AP3S1 Adaptor related protein complex 3 subunit sigma 1, Sus scrofa [A0A286ZWS9]

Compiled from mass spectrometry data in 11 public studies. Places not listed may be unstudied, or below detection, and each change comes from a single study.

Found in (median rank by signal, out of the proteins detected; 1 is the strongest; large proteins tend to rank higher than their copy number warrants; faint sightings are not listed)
pancreas	no. 1600 of 6500 (2 studies, 1400 to 1800)
pancreatic ductal organoids	no. 2000 of 8300 (1 study)
cerebral cortex	no. 2000 of 4600 (1 study)
distal colon	no. 1700 of 3200 (1 study)
IPEC-J2 cells	no. 1400 of 2000 (1 study)
pituitary gland	no. 2600 of 6400 (1 study)
lung	no. 2400 of 4600 (1 study)
caudate nucleus	no. 2500 of 5100 (1 study)
lung	no. 3000 of 6100 (1 study)
liver	no. 3300 of 5600 (1 study)
anterior pituitary cells	no. 3900 of 6400 (1 study)